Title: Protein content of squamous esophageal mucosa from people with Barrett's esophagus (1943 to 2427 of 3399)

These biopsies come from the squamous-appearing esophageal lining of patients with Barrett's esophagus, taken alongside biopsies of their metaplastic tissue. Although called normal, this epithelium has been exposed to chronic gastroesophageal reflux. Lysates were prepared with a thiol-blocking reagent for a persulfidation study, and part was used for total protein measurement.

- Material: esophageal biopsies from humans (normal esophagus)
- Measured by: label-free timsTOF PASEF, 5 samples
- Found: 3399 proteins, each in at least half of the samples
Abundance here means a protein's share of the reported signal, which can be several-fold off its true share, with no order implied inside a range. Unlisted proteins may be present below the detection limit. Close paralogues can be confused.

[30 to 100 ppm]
- AACS Acetoacetyl-CoA synthetase
- AAK1 AP2-associated protein kinase 1
- AARS2 Alanine--tRNA ligase, mitochondrial
- AARSD1 Alanyl-tRNA editing protein Aarsd1
- ABCF3 ATP-binding cassette sub-family F member 3
- ABHD11 sn-1-specific diacylglycerol lipase ABHD11
- ABRACL Costars family protein ABRACL
- ACAD9 Complex I assembly factor ACAD9, mitochondrial
- ACAP2 Arf-GAP with coiled-coil, ANK repeat and PH domain-containing protein 2
- ACE Angiotensin-converting enzyme
- ACOT7 Cytosolic acyl coenzyme A thioester hydrolase
- ACOX1 Peroxisomal acyl-coenzyme A oxidase 1
- ACOX3 Peroxisomal acyl-coenzyme A oxidase 3
- ACP1 Low molecular weight phosphotyrosine protein phosphatase
- ACSF3 Malonate--CoA ligase ACSF3, mitochondrial
- ACSL1 Long-chain-fatty-acid--CoA ligase 1
- ACSL3 Fatty acid CoA ligase Acsl3
- ACSS1 Acetyl-coenzyme A synthetase 2-like, mitochondrial
- ACTL6A Actin-like protein 6A
- ADA Adenosine deaminase
- ADAM10 Disintegrin and metalloproteinase domain-containing protein 10
- ADH5 Alcohol dehydrogenase class-3
- ADIRF Adipogenesis regulatory factor
- ADPRS ADP-ribosylhydrolase ARH3
- AGFG1 Arf-GAP domain and FG repeat-containing protein 1
- AGK Acylglycerol kinase, mitochondrial
- AGPAT5 1-acyl-sn-glycerol-3-phosphate acyltransferase epsilon
- AHCYL2 Adenosylhomocysteinase 3
- AHSA1 Activator of 90 kDa heat shock protein ATPase homolog 1
- AKR1C3 Aldo-keto reductase family 1 member C3
- AKR7A3 Aldo-keto reductase family 7 member A3
- ANK2 Ankyrin-2
- ANP32B Acidic leucine-rich nuclear phosphoprotein 32 family member B
- ANXA9 Annexin A9
- AP1G1 AP-1 complex subunit gamma-1
- AP2A2 AP-2 complex subunit alpha-2
- AP2M1 AP-2 complex subunit mu
- AP3D1 AP-3 complex subunit delta-1
- APOA2 Apolipoprotein A-II
- APOOL MICOS complex subunit MIC27
- ARFGAP3 ADP-ribosylation factor GTPase-activating protein 3
- ARFGEF1 Brefeldin A-inhibited guanine nucleotide-exchange protein 1
- ARHGAP17 Rho GTPase-activating protein 17
- ARPC1B Actin-related protein 2/3 complex subunit 1B
- ARPIN Arpin
- ASL Argininosuccinate lyase
- ASNS Asparagine synthetase [glutamine-hydrolyzing]
- ASS1 Argininosuccinate synthase
- ATP2A1 Sarcoplasmic/endoplasmic reticulum calcium ATPase 1
- ATP2B1 Plasma membrane calcium-transporting ATPase 1
- ATP4B Potassium-transporting ATPase subunit beta
- ATXN10 Ataxin-10
- BAG5 BAG family molecular chaperone regulator 5
- BDH2 Dehydrogenase/reductase SDR family member 6
- BIN1 Myc box-dependent-interacting protein 1
- BIN3 Bridging integrator 3
- BOLA2 BolA-like protein 2
- BPGM Bisphosphoglycerate mutase
- BROX BRO1 domain-containing protein BROX
- BZW1 eIF5-mimic protein 2
- C1QB Complement C1q subcomponent subunit B
- C1QC Complement C1q subcomponent subunit C
- C1R Complement C1r subcomponent
- C2orf72 Uncharacterized protein C2orf72
- C8A Complement component C8 alpha chain
- C8G Complement component C8 gamma chain
- C9 Complement component C9
- CAPS Calcyphosin
- CAVIN2 Caveolae-associated protein 2
- CAVIN3 Caveolae-associated protein 3
- CBR4 3-oxoacyl-[acyl-carrier-protein] reductase
- CC2D1A Coiled-coil and C2 domain-containing protein 1A
- CCAR1 Cell division cycle and apoptosis regulator protein 1
- CCAR2 Cell cycle and apoptosis regulator protein 2
- CCDC93 Coiled-coil domain-containing protein 93
- CCS Copper chaperone for superoxide dismutase
- CD2BP2 CD2 antigen cytoplasmic tail-binding protein 2
- CD47 Leukocyte surface antigen CD47
- CD74 HLA class II histocompatibility antigen gamma chain
- CD9 CD9 antigen
- CEL Bile salt-activated lipase
- CELA2A Chymotrypsin-like elastase family member 2A
- CHD4 Chromodomain-helicase-DNA-binding protein 4
- CHID1 Chitinase domain-containing protein 1
- CIAO2B Cytosolic iron-sulfur assembly component 2B
- CKAP5 Cytoskeleton-associated protein 5
- CLEC3B Tetranectin
- CLPP ATP-dependent Clp protease proteolytic subunit, mitochondrial
- CMAS N-acylneuraminate cytidylyltransferase
- CMBL Carboxymethylenebutenolidase homolog
- CNPY2 Protein canopy homolog 2
- COLGALT1 Procollagen galactosyltransferase 1
- COPS2 COP9 signalosome complex subunit 2
- COQ8A Atypical kinase COQ8A, mitochondrial
- COTL1 Coactosin-like protein
- COX6A1 Cytochrome c oxidase subunit 6A1, mitochondrial
- CPA3 Mast cell carboxypeptidase A
- CPB1 Carboxypeptidase B
- CPNE1 Copine-1
- CRACDL CRACD-like protein
- CREB1 Cyclic AMP-responsive element-binding protein 1
- CRYL1 Lambda-crystallin homolog
- CYRIB CYFIP-related Rac1 interactor B
- CYSRT1 Cysteine-rich tail protein 1
- DAB2 Disabled homolog 2
- DCTN3 Dynactin subunit 3
- DDX23 Probable ATP-dependent RNA helicase DDX23
- DENR Density-regulated protein
- DERA Deoxyribose-phosphate aldolase
- DHRS4 Dehydrogenase/reductase SDR family member 4
- DIAPH2 Protein diaphanous homolog 2
- DIP2B Disco-interacting protein 2 homolog B
- DMD Dystrophin
- DMKN Dermokine
- DNAJA1 DnaJ homolog subfamily A member 1
- DNAJB11 DnaJ homolog subfamily B member 11
- DNAJB6 DnaJ homolog subfamily B member 6
- DNAJC10 DnaJ homolog subfamily C member 10
- DNAJC2 DnaJ homolog subfamily C member 2
- DNAJC3 DnaJ homolog subfamily C member 3
- DNAJC8 DnaJ homolog subfamily C member 8
- DPF2 Zinc finger protein ubi-d4
- DRG1 Developmentally-regulated GTP-binding protein 1
- DSTN Destrin
- DUOXA1 Dual oxidase maturation factor 1
- DUSP3 Dual specificity protein phosphatase 3
- DUT Deoxyuridine 5'-triphosphate nucleotidohydrolase, mitochondrial
- EBNA1BP2 Probable rRNA-processing protein EBP2
- ECHDC1 Ethylmalonyl-CoA decarboxylase
- EEFSEC Selenocysteine-specific elongation factor
- EFTUD2 116 kDa U5 small nuclear ribonucleoprotein component
- EGFR Epidermal growth factor receptor
- EGLN1 Egl nine homolog 1
- EIF2B4 Translation initiation factor eIF2B subunit delta
- ENDOU Uridylate-specific endoribonuclease
- ENO2 Gamma-enolase
- ERAP1 Endoplasmic reticulum aminopeptidase 1
- ERC2 ERC protein 2
- ERLIN1 Erlin-1
- ESD S-formylglutathione hydrolase
- ESRP1 Epithelial splicing regulatory protein 1
- F9 Coagulation factor IX
- FA2H Fatty acid 2-hydroxylase
- FAF1 FAS-associated factor 1
- FAM114A2 Protein FAM114A2
- FAM3B Protein FAM3B
- FAM83B Protein FAM83B
- FAM98B Protein FAM98B
- FAT1 Protocadherin Fat 1
- FHL1 Four and a half LIM domains protein 1
- FIP1L1 Pre-mRNA 3'-end-processing factor FIP1
- FN3K Fructosamine-3-kinase
- FRY Protein furry homolog
- FUT2 Galactoside alpha-(1,2)-fucosyltransferase 2
- FUT6 4-galactosyl-N-acetylglucosaminide 3-alpha-L-fucosyltransferase FUT6
- FYCO1 FYVE and coiled-coil domain-containing protein 1
- GAK Cyclin-G-associated kinase
- GALNT2 Polypeptide N-acetylgalactosaminyltransferase 2
- GALNT5 Polypeptide N-acetylgalactosaminyltransferase 5
- GART Trifunctional purine biosynthetic protein adenosine-3
- GBE1 1,4-alpha-glucan-branching enzyme
- GBP2 Guanylate-binding protein 2
- GGA1 ADP-ribosylation factor-binding protein GGA1
- GGH Gamma-glutamyl hydrolase
- GGT5 Glutathione hydrolase 5 proenzyme
- GIGYF2 GRB10-interacting GYF protein 2
- GIT1 ARF GTPase-activating protein GIT1
- GMPR2 GMP reductase 2
- GMPS GMP synthase [glutamine-hydrolyzing]
- GNAQ Guanine nucleotide-binding protein G(q) subunit alpha
- GOLIM4 Golgi integral membrane protein 4
- GOPC Golgi-associated PDZ and coiled-coil motif-containing protein
- GOSR1 Golgi SNAP receptor complex member 1
- GPA33 Cell surface A33 antigen
- GPHN Gephyrin
- GPT2 Alanine aminotransferase 2
- GRIPAP1 GRIP1-associated protein 1
- GSPT1 Eukaryotic peptide chain release factor GTP-binding subunit ERF3A
- H6PD GDH/6PGL endoplasmic bifunctional protein
- HACD3 Very-long-chain (3R)-3-hydroxyacyl-CoA dehydratase 3
- HDAC1 Histone deacetylase 1
- HEATR1 HEAT repeat-containing protein 1
- HEXA Beta-hexosaminidase subunit alpha
- HIBADH 3-hydroxyisobutyrate dehydrogenase, mitochondrial
- HID1 Protein HID1
- HINT2 Adenosine 5'-monophosphoramidase HINT2
- HIP1R Huntingtin-interacting protein 1-related protein
- HLA-DRA HLA class II histocompatibility antigen, DR alpha chain
- HLA-DRB1 HLA class II histocompatibility antigen, DRB1 beta chain
- HM13 Signal peptide peptidase
- HMGCS2 Hydroxymethylglutaryl-CoA synthase, mitochondrial
- HPRT1 Hypoxanthine-guanine phosphoribosyltransferase
- HS1BP3 HCLS1-binding protein 3
- HTATIP2 Protein HTATIP2
- HTRA2 Serine protease HTRA2, mitochondrial
- IGBP1 Immunoglobulin-binding protein 1
- IGKV4-1 Immunoglobulin kappa variable 4-1
- IGLV1-47 Immunoglobulin lambda variable 1-47
- IK Protein Red
- IKBKG NF-kappa-B essential modulator
- IPO4 Importin-4
- IPO5 Importin-5
- IPO9 Importin-9
- IRF6 Interferon regulatory factor 6
- ISOC2 Isochorismatase domain-containing protein 2
- ITGA1 Integrin alpha-1
- ITGA6 Integrin alpha-6
- ITGA8 Integrin alpha-8
- ITGAV Integrin alpha-V
- ITGB2 Integrin beta-2
- ITPKC Inositol-trisphosphate 3-kinase C
- ITSN1 Intersectin-1
- JUNB Transcription factor JunB
- KIAA1671 Uncharacterized protein KIAA1671
- KLC1 Kinesin light chain 1
- KPNA3 Importin subunit alpha-4
- KPNA4 Importin subunit alpha-3
- KPNA6 Importin subunit alpha-7
- KRT24 Keratin, type I cytoskeletal 24
- KYAT3 Kynurenine--oxoglutarate transaminase 3
- L2HGDH L-2-hydroxyglutarate dehydrogenase, mitochondrial
- LAMA3 Laminin subunit alpha-3
- LAMC1 Laminin subunit gamma-1
- LARP4B La-related protein 4B
- LEMD2 LEM domain-containing protein 2
- LSM14B Protein LSM14 homolog B
- LSM4 U6 snRNA-associated Sm-like protein LSm4
- LSM6 U6 snRNA-associated Sm-like protein LSm6
- LUC7L3 Luc7-like protein 3
- LYN Tyrosine-protein kinase Lyn
- LYPLA2 Acyl-protein thioesterase 2
- MAGOH Protein mago nashi homolog
- MAGT1 Dolichyl-diphosphooligosaccharide--protein glycosyltransferase subunit MAGT1
- MAOB Amine oxidase [flavin-containing] B
- MAP7 Ensconsin
- MAP7D1 MAP7 domain-containing protein 1
- MAST4 Microtubule-associated serine/threonine-protein kinase 4
- MBD2 Methyl-CpG-binding domain protein 2
- MBNL1 Muscleblind-like protein 1
- ME1 NADP-dependent malic enzyme
- MEAK7 MTOR-associated protein MEAK7
- MECP2 Methyl-CpG-binding protein 2
- MEP1A Meprin A subunit alpha
- METAP2 Methionine aminopeptidase 2
- MFAP1 Microfibrillar-associated protein 1
- MFF Mitochondrial fission factor
- MGAT1 Alpha-1,3-mannosyl-glycoprotein 2-beta-N-acetylglucosaminyltransferase
- MGLL Monoglyceride lipase
- MGST1 Microsomal glutathione S-transferase 1
- MIA2 Melanoma inhibitory activity protein 2
- MIA3 Transport and Golgi organization protein 1 homolog
- MICALL1 MICAL-like protein 1
- MLF2 Myeloid leukemia factor 2
- MLPH Melanophilin
- MPO Myeloperoxidase
- MPRIP Myosin phosphatase Rho-interacting protein
- MRI1 Methylthioribose-1-phosphate isomerase
- MRPL1 Large ribosomal subunit protein uL1m
- MRPL15 Large ribosomal subunit protein uL15m
- MRPL39 Large ribosomal subunit protein mL39
- MRPL41 Large ribosomal subunit protein mL41
- MRPL46 Large ribosomal subunit protein mL46
- MRPL48 Large ribosomal subunit protein mL48
- MRPL49 Large ribosomal subunit protein mL49
- MRPL50 Large ribosomal subunit protein mL50
- MRPS30 Large ribosomal subunit protein mL65
- MRPS31 Small ribosomal subunit protein mS31
- MTA2 Metastasis-associated protein MTA2
- MTCH1 Mitochondrial carrier homolog 1
- MTX1 Metaxin-1
- MUC1 Mucin-1
- MVD Diphosphomevalonate decarboxylase
- MYH10 Myosin-10
- MYO1E Unconventional myosin-Ie
- NAA10 N-alpha-acetyltransferase 10
- NAA15 N-alpha-acetyltransferase 15, NatA auxiliary subunit
- NAA50 N-alpha-acetyltransferase 50
- NAPG Gamma-soluble NSF attachment protein
- NCEH1 Neutral cholesterol ester hydrolase 1
- NDUFA12 NADH dehydrogenase [ubiquinone] 1 alpha subcomplex subunit 12
- NDUFAF2 NADH dehydrogenase [ubiquinone] 1 alpha subcomplex assembly factor 2
- NDUFAF4 NADH dehydrogenase [ubiquinone] 1 alpha subcomplex assembly factor 4
- NDUFB9 NADH dehydrogenase [ubiquinone] 1 beta subcomplex subunit 9
- NDUFS4 NADH dehydrogenase [ubiquinone] iron-sulfur protein 4, mitochondrial
- NFKB1 Nuclear factor NF-kappa-B p105 subunit
- NHSL3 NHS-like protein 3
- NIBAN1 Protein Niban 1
- NME3 Nucleoside diphosphate kinase 3
- NMT1 Glycylpeptide N-tetradecanoyltransferase 1
- NSUN2 RNA cytosine C(5)-methyltransferase NSUN2
- NT5C 5'(3')-deoxyribonucleotidase, cytosolic type
- NTPCR Cancer-related nucleoside-triphosphatase
- NUCB2 Nucleobindin-2
- NUP153 Nuclear pore complex protein Nup153
- NUP155 Nuclear pore complex protein Nup155
- NUP62 Nuclear pore glycoprotein p62
- NUTF2 Nuclear transport factor 2
- OCLN Occludin
- OGA Protein O-GlcNAcase
- OPTN Optineurin
- P4HA1 Prolyl 4-hydroxylase subunit alpha-1
- PAFAH1B1 Platelet-activating factor acetylhydrolase IB subunit beta
- PAM16 Mitochondrial import inner membrane translocase subunit TIM16
- PARD3 Partitioning defective 3 homolog
- PARVA Alpha-parvin
- PAWR PRKC apoptosis WT1 regulator protein
- PBLD Phenazine biosynthesis-like domain-containing protein
- PBRM1 Protein polybromo-1
- PCBD1 Pterin-4-alpha-carbinolamine dehydratase
- PCCB Propionyl-CoA carboxylase beta chain, mitochondrial
- PCDH1 Protocadherin-1
- PDE12 2',5'-phosphodiesterase 12
- PDLIM4 PDZ and LIM domain protein 4
- PDS5A Sister chromatid cohesion protein PDS5 homolog A
- PECAM1 Platelet endothelial cell adhesion molecule
- PEPD Xaa-Pro dipeptidase
- PGAM5 Serine/threonine-protein phosphatase PGAM5, mitochondrial
- PGM5 Phosphoglucomutase-like protein 5
- PIP4K2A Phosphatidylinositol 5-phosphate 4-kinase type-2 alpha
- PIP4K2C Phosphatidylinositol 5-phosphate 4-kinase type-2 gamma
- PITHD1 PITH domain-containing protein 1
- PITRM1 Presequence protease, mitochondrial
- PKN2 Serine/threonine-protein kinase N2
- PLAA Phospholipase A-2-activating protein
- PLCB3 1-phosphatidylinositol 4,5-bisphosphate phosphodiesterase beta-3
- PLCD1 1-phosphatidylinositol 4,5-bisphosphate phosphodiesterase delta-1
- PLEK2 Pleckstrin-2
- PLPBP Pyridoxal phosphate homeostasis protein
- PMM2 Phosphomannomutase 2
- PNPO Pyridoxine-5'-phosphate oxidase
- POLDIP3 Polymerase delta-interacting protein 3
- POLE DNA polymerase epsilon catalytic subunit A
- POLR1A DNA-directed RNA polymerase I subunit RPA1
- POLR2E DNA-directed RNA polymerases I, II, and III subunit RPABC1
- PON1 Serum paraoxonase/arylesterase 1
- PPFIBP2 Liprin-beta-2
- PPIC Peptidyl-prolyl cis-trans isomerase C
- PPIL2 RING-type E3 ubiquitin-protein ligase PPIL2
- PPM1G Protein phosphatase 1G
- PPP1R8 Nuclear inhibitor of protein phosphatase 1
- PPT1 Palmitoyl-protein thioesterase 1
- PREP Prolyl endopeptidase
- PRKACA cAMP-dependent protein kinase catalytic subunit alpha
- PRKAR2B cAMP-dependent protein kinase type II-beta regulatory subunit
- PRKCA Protein kinase C alpha type
- PRPF3 U4/U6 small nuclear ribonucleoprotein Prp3
- PRPF31 U4/U6 small nuclear ribonucleoprotein Prp31
- PSMB8 Proteasome subunit beta type-8
- PSMB9 Proteasome subunit beta type-9
- PSMD5 26S proteasome non-ATPase regulatory subunit 5
- PSMF1 Proteasome inhibitor PI31 subunit
- PTBP3 Polypyrimidine tract-binding protein 3
- PTPN1 Tyrosine-protein phosphatase non-receptor type 1
- PTPN23 Tyrosine-protein phosphatase non-receptor type 23
- PTPN6 Tyrosine-protein phosphatase non-receptor type 6
- PURB Transcriptional regulator protein Pur-beta
- RAB27A Ras-related protein Rab-27A
- RAB3D Ras-related protein Rab-3D
- RABL6 Rab-like protein 6
- RANBP9 Ran-binding protein 9
- RAP1GAP Rap1 GTPase-activating protein 1
- RBM12 RNA-binding protein 12
- RBM25 RNA-binding protein 25
- RBM26 RNA-binding protein 26
- RBM4 RNA-binding protein 4
- RBP4 Retinol-binding protein 4
- RCN1 Reticulocalbin-1
- RCOR1 REST corepressor 1
- RDH11 Retinol dehydrogenase 11
- REEP4 Receptor expression-enhancing protein 4
- RELA Transcription factor p65
- RELCH RAB11-binding protein RELCH
- REPS1 RalBP1-associated Eps domain-containing protein 1
- RHEB GTP-binding protein Rheb
- RIDA 2-iminobutanoate/2-iminopropanoate deaminase
- RMDN1 Regulator of microtubule dynamics protein 1
- RO60 RNA-binding protein RO60
- ROCK2 Rho-associated protein kinase 2
- RPA2 Replication protein A 32 kDa subunit
- RPIA Ribose-5-phosphate isomerase
- RPL22L1 Ribosomal protein eL22-like
- RRP12 RRP12-like protein
- RRS1 Ribosome biogenesis regulatory protein homolog
- RUFY1 RUN and FYVE domain-containing protein 1
- RUFY3 Protein RUFY3
- S100A13 Protein S100-A13
- SACM1L Phosphatidylinositol-3-phosphatase SAC1
- SAP18 Histone deacetylase complex subunit SAP18
- SART1 U4/U6.U5 tri-snRNP-associated protein 1
- SART3 Spliceosome associated factor 3, U4/U6 recycling protein
- SBF1 Myotubularin-related protein 5
- SCAMP1 Secretory carrier-associated membrane protein 1
- SCCPDH Saccharopine dehydrogenase-like oxidoreductase
- SCRIB Protein scribble homolog
- SDHB Succinate dehydrogenase [ubiquinone] iron-sulfur subunit, mitochondrial
- SEC23B Protein transport protein Sec23B
- SEC23IP SEC23-interacting protein
- SEC61A1 Protein transport protein Sec61 subunit alpha isoform 1
- SEC63 Translocation protein SEC63 homolog
- SELENOF Selenoprotein F
- SELENOH Selenoprotein H
- SEPTIN5 Septin-5
- SERPIND1 Heparin cofactor 2
- SERPINF2 Alpha-2-antiplasmin
- SF3B6 Splicing factor 3B subunit 6
- SFXN3 Sideroflexin-3
- SHTN1 Shootin-1
- SIAE Sialate O-acetylesterase
- SIRT2 NAD-dependent protein deacetylase sirtuin-2
- SKP1 S-phase kinase-associated protein 1
- SLAIN2 SLAIN motif-containing protein 2
- SLC25A10 Mitochondrial dicarboxylate carrier
- SLC5A5 Sodium/iodide cotransporter
- SLC7A5 Large neutral amino acids transporter small subunit 1
- SMAP1 Stromal membrane-associated protein 1
- SMARCA4 SWI/SNF-related matrix-associated actin-dependent regulator of chromatin subfamily A member 4
- SMC4 Structural maintenance of chromosomes protein 4
- SNAP29 Synaptosomal-associated protein 29
- SNRPB2 U2 small nuclear ribonucleoprotein B''
- SORT1 Sortilin
- SPAG9 C-Jun-amino-terminal kinase-interacting protein 4
- SPCS2 Signal peptidase complex subunit 2
- SPCS3 Signal peptidase complex subunit 3
- SRP68 Signal recognition particle subunit SRP68
- SRPK1 SRSF protein kinase 1
- SRRT Serrate RNA effector molecule homolog
- SRXN1 Sulfiredoxin-1
- STAU1 Double-stranded RNA-binding protein Staufen homolog 1
- STAU2 Double-stranded RNA-binding protein Staufen homolog 2
- STK26 Serine/threonine-protein kinase 26
- STK38 Serine/threonine-protein kinase 38
- STT3A Dolichyl-diphosphooligosaccharide--protein glycosyltransferase subunit STT3A
- STT3B Dolichyl-diphosphooligosaccharide--protein glycosyltransferase subunit STT3B
- STX6 Syntaxin-6
- SUN1 SUN domain-containing protein 1
- SURF4 Surfeit locus protein 4
- SWT1 Transcriptional protein SWT1
- SYNJ2BP Synaptojanin-2-binding protein
- TAP1 Antigen peptide transporter 1
- TAP2 Antigen peptide transporter 2
- TBC1D15 TBC1 domain family member 15
- TCERG1 Transcription elongation regulator 1
- TIAL1 Nucleolysin TIAR
- TM9SF3 Transmembrane 9 superfamily member 3
- TM9SF4 Transmembrane 9 superfamily member 4
- TMCO1 Calcium load-activated calcium channel
- TMED4 Transmembrane emp24 domain-containing protein 4
- TMED7 Transmembrane emp24 domain-containing protein 7
- TMEM79 Transmembrane protein 79
- TMOD2 Tropomodulin-2
- TMTC3 Protein O-mannosyl-transferase TMTC3
- TMX2 Thioredoxin-related transmembrane protein 2
- TNC Tenascin
- TOP1 DNA topoisomerase 1
- TP53BP1 TP53-binding protein 1
- TPM2 Tropomyosin beta chain
- TRMT112 Multifunctional methyltransferase subunit TRM112-like protein
- TSN Translin
- TSPO Translocator protein
- TTC1 Tetratricopeptide repeat protein 1
- TUFT1 Tuftelin
- TWF2 Twinfilin-2
- UACA Uveal autoantigen with coiled-coil domains and ankyrin repeats
- UBA5 Ubiquitin-like modifier-activating enzyme 5
- UBA7 Ubiquitin-like modifier-activating enzyme 7
- UBAC2 Ubiquitin-associated domain-containing protein 2
- UBE2M NEDD8-conjugating enzyme Ubc12
- UBE2O (E3-independent) E2 ubiquitin-conjugating enzyme
- UBE2R2 Ubiquitin-conjugating enzyme E2 R2
- UBL4A Ubiquitin-like protein 4A
- UBQLN1 Ubiquilin-1
- UBQLN4 Ubiquilin-4
- UBR4 E3 ubiquitin-protein ligase UBR4
- UPF1 Regulator of nonsense transcripts 1
- UQCR10 Cytochrome b-c1 complex subunit 9
- UQCRFS1 Cytochrome b-c1 complex subunit Rieske, mitochondrial
- VBP1 Prefoldin subunit 3
- VPS37B Vacuolar protein sorting-associated protein 37B
- VWA1 von Willebrand factor A domain-containing protein 1
- VWA5A von Willebrand factor A domain-containing protein 5A
- WARS2 Tryptophan--tRNA ligase, mitochondrial
- WDR44 WD repeat-containing protein 44
- WNK1 Serine/threonine-protein kinase WNK1
- XPNPEP1 Xaa-Pro aminopeptidase 1
- ZNF326 DBIRD complex subunit ZNF326